Metabolite differences between son and mother bulbs of Corydalis yanhusuo during expansion

Corydalis yanhusuo forms a mother bulb from its original stem and son bulbs from axillary buds on rhizomes, and both are sources of medicinal benzylisoquinoline alkaloids. Son and mother bulbs collected from field plants during bulb expansion in early April were compared. Whole freeze-dried bulbs were profiled by targeted LC-MS/MS in positive ion mode.

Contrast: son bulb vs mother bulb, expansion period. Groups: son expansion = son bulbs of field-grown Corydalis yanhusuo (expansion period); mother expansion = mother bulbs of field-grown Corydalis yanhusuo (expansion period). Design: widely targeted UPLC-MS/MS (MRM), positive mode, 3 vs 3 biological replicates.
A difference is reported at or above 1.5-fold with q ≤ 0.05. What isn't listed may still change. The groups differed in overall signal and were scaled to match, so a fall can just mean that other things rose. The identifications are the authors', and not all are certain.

Of 381 compounds tested, 85 were higher and 38 lower in “son expansion” than in “mother expansion”.

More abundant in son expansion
N-Feruloyltryptamine: 7.5×, 3/3 agree, q=0.002; LPE 17:1: 5.3×, 3/3 agree, q=0.0001; Histidine: 4.4×, 3/3 agree, q=0.0003; N-Feruloylserotonin: 4.4×, 3/3 agree, q=0.01; Sinomenine: 4.2×, 3/3 agree, q=0.0005; Pseudoprotopine: 4×, 3/3 agree, q=0.002; Kaempferol 3-O-rutinoside-7-O-glucoside: 4×, 3/3 agree, q=0.002; Deoxyguanosine: 3.6×, 3/3 agree, q=0.0005; Quercetin 3-O-rutinoside-7-O-glucoside (tentative): 3.5×, 3/3 agree, q=0.004; 2-Aminoadipic acid: 3.4×, 3/3 agree, q=0.001; Dihydropalmatine: 2.9×, 3/3 agree, q=0.007; 8,14-Dihydroflavinantine (tentative): 2.8×, 3/3 agree, q=0.001; LPC 19:1: 2.8×, 3/3 agree, q=0.0009; Tetrahydroprotopapaverine (tentative): 2.7×, 3/3 agree, q=0.003.
N-trans-Feruloyl-3'-O-methyldopamine (tentative): 2.7×, 3/3 agree, q=0.01; N-cis-Feruloyl-3'-O-methyldopamine (tentative): 2.7×, 3/3 agree, q=0.01; N-Feruloyl-3-methoxytyramine (tentative): 2.6×, 3/3 agree, q=0.01; Dehassiline (tentative): 2.6×, 3/3 agree, q=0.001; Protosinomenine: 2.6×, 3/3 agree, q=0.0009; Serotonin (tentative): 2.5×, 3/3 agree, q=0.0001; Stepholidine (tentative): 2.5×, 3/3 agree, q=0.008; Candicine: 2.5×, 3/3 agree, q=0.0005; Quercetin 7-O-rutinoside (tentative): 2.4×, 3/3 agree, q=0.01; N-Methylcoclaurine: 2.4×, 3/3 agree, q=0.0004; 6-Deoxyfagomine: 2.4×, 3/3 agree, q=0.0005; Glycerophosphocholine: 2.4×, 3/3 agree, q=0.008; Piperidine: 2.4×, 3/3 agree, q=0.0005; Norisocorydine (tentative): 2.3×, 3/3 agree, q=0.005.
6-Aminocaproic acid: 2.3×, 3/3 agree, q=0.0005; Putrescine: 2.3×, 3/3 agree, q=0.004; N-Hydroxytryptamine (tentative): 2.2×, 3/3 agree, q=0.0001; N6-Acetyllysine: 2.2×, 3/3 agree, q=0.002; N-Feruloyltyramine (tentative): 2.1×, 3/3 agree, q=0.001; 5-Aminoimidazole ribonucleotide: 2.1×, 3/3 agree, q=0.008; Deoxyadenosine: 2.1×, 3/3 agree, q=0.002; N-cis-Feruloyltyramine (tentative): 2×, 3/3 agree, q=0.002; Methylcoclaurine: 2×, 3/3 agree, q=0.0006; Cadaverine: 2×, 3/3 agree, q=0.0004; Lysine: 2×, 3/3 agree, q=0.001; Cannabisin F: 2×, 3/3 agree, q=0.001; LPE 15:1: 2×, 3/3 agree, q=0.002; N-Acetylputrescine: 2×, 3/3 agree, q=0.002.
Glutamine: 2×, 3/3 agree, q=0.004; Leucine (tentative): 1.9×, 3/3 agree, q=0.0009; MG 18:3: 1.9×, 3/3 agree, q=0.009; Hypoxanthine: 1.9×, 3/3 agree, q=0.002; N-(4'-O-glycosyl)-feruloyl agmatine: 1.9×, 3/3 agree, q=0.03; Isoleucine (tentative): 1.9×, 3/3 agree, q=0.0008; Norleucine (tentative): 1.9×, 3/3 agree, q=0.0009; LPC 15:0: 1.8×, 3/3 agree, q=0.009; Homocitrulline: 1.8×, 3/3 agree, q=0.01; Reticuline (tentative): 1.8×, 3/3 agree, q=0.001; Agmatine: 1.8×, 3/3 agree, q=0.009; 5-Aminolevulinic acid: 1.8×, 3/3 agree, q=0.001; Grossamide: 1.8×, 3/3 agree, q=0.002; Lyciumamide A: 1.8×, 3/3 agree, q=0.002.
Dihydrochelerythrine: 1.8×, 3/3 agree, q=0.01; Corytuberine: 1.8×, 3/3 agree, q=0.03; Norchelerythrine (tentative): 1.8×, 3/3 agree, q=0.005; LPC 14:0: 1.8×, 3/3 agree, q=0.002; MG 18:2: 1.8×, 3/3 agree, q=0.008; LPC 17:0: 1.7×, 3/3 agree, q=0.002; LPC 16:1: 1.7×, 3/3 agree, q=0.04; Huangjinjian: 1.7×, 3/3 agree, q=0.004; 3',6-Dihydroxy-4',7-dimethoxyl-N,N-dimethyltetrahydroisoquinoline (tentative): 1.7×, 3/3 agree, q=0.009; Threonine: 1.7×, 3/3 agree, q=0.009; Dihydrosanguinarine (tentative): 1.7×, 3/3 agree, q=0.008; Boldine (tentative): 1.7×, 3/3 agree, q=0.02; Valine: 1.7×, 3/3 agree, q=0.003; Fortunine (tentative): 1.7×, 3/3 agree, q=0.0005.
4-Aminobenzoic acid: 1.6×, 3/3 agree, q=0.01; Codamine (tentative): 1.6×, 3/3 agree, q=0.003; Dehydronantenine (tentative): 1.6×, 3/3 agree, q=0.005; Palmatrubine (tentative): 1.6×, 3/3 agree, q=0.003; 2-Phenylethanol: 1.6×, 3/3 agree, q=0.0009; Quercetin 3-O-(4''-O-glucosyl)rhamnoside (tentative): 1.6×, 3/3 agree, q=0.04; Benzamide: 1.6×, 3/3 agree, q=0.0009; Adenine: 1.6×, 3/3 agree, q=0.01; Decumbensine or Egenine (tentative): 1.6×, 3/3 agree, q=0.001; LPC 19:2: 1.6×, 3/3 agree, q=0.04; LPC 16:2: 1.6×, 3/3 agree, q=0.03; Lotusine: 1.6×, 3/3 agree, q=0.005; Norcoclaurine-6-O-glucoside: 1.5×, 3/3 agree, q=0.007; Sinapoylagmatine: 1.5×, 3/3 agree, q=0.01.
Methoxyindoleacetic acid: 1.5×, 3/3 agree, q=0.003.

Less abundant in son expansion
N-(4'-O-glycosyl)-p-coumaroyl agmatine: 2700×, 3/3 agree, q=3e-06; 1-Methylnicotinamide: 2600×, 3/3 agree, q=4e-07; N1-Caffeoyl-N10-feruloylspermidine: 2100×, 3/3 agree, q=3e-07; Dehydrophanostenine (tentative): 7.8×, 3/3 agree, q=0.001; Corytenchirine: 7×, 3/3 agree, q=0.0007; Stachydrine: 6.3×, 3/3 agree, q=0.0004; Capnoidine (tentative): 5.9×, 3/3 agree, q=0.02; Methylsynephrine: 5.8×, 3/3 agree, q=0.005.
2-Methoxy-4-vinylphenol: 5.8×, 3/3 agree, q=0.03; Oxyepiberberine (tentative): 5.4×, 3/3 agree, q=0.0005; Sibiricine (tentative): 5.3×, 3/3 agree, q=0.0009; Baicalin (tentative): 5×, 3/3 agree, q=0.0003; Apigenin 7-O-glucuronide (tentative): 4.8×, 3/3 agree, q=0.0003; Cyclanoline (tentative): 4.3×, 3/3 agree, q=0.0001; Dehydrodiscretamine (tentative): 4.1×, 3/3 agree, q=0.0002; Demethyleneberberine (tentative): 3.6×, 3/3 agree, q=0.0005.
Hyperoside (tentative): 3.5×, 3/3 agree, q=0.01; Linarin: 3.4×, 3/3 agree, q=0.003; Biotin: 3.3×, 3/3 agree, q=0.004; Oxoglaucine (tentative): 3.1×, 3/3 agree, q=0.0005; Isoquercitrin (tentative): 3×, 3/3 agree, q=0.002; Protopine: 3×, 3/3 agree, q=0.01; Bicuculline (tentative): 2.9×, 3/3 agree, q=0.005; Hexadecyl ethanolamine: 2.8×, 3/3 agree, q=0.0003.
Argemonine: 2.7×, 3/3 agree, q=0.01; p-Coumaroylputrescine: 2.6×, 3/3 agree, q=0.0009; Acetylcholine: 2.6×, 3/3 agree, q=0.002; Glutamic acid: 2.5×, 3/3 agree, q=7e-05; Tetrahydrocorysamine (tentative): 2.5×, 3/3 agree, q=0.003; Leucyl-phenylalanine: 2.4×, 3/3 agree, q=0.002; 4-Pyridoxic acid O-glucoside: 2.4×, 3/3 agree, q=0.001; Succinic anhydride: 2.4×, 3/3 agree, q=0.0005.
Hypecorinine: 2.3×, 3/3 agree, q=0.001; N-Acetylglucosamine: 2.2×, 3/3 agree, q=0.0009; Nobiletin: 2.1×, 3/3 agree, q=0.005; O-Methylpallidine (tentative): 2.1×, 3/3 agree, q=0.002; N-Acetylgalactosamine: 2.1×, 3/3 agree, q=0.0005; Phellodendrine (tentative): 2.1×, 3/3 agree, q=0.0009.

Expanding son bulbs are richer in feruloyl amides of tyramine, tryptamine, serotonin and methoxydopamine, and in early alkaloid intermediates such as N-methylcoclaurine and protosinomenine. Mother bulbs are higher in protopine, oxidized protoberberines and several flavonoid glycosides. The three largest decreases involve compounds that are barely detected in son bulbs, and son bulbs at this stage give higher signal for many compounds overall.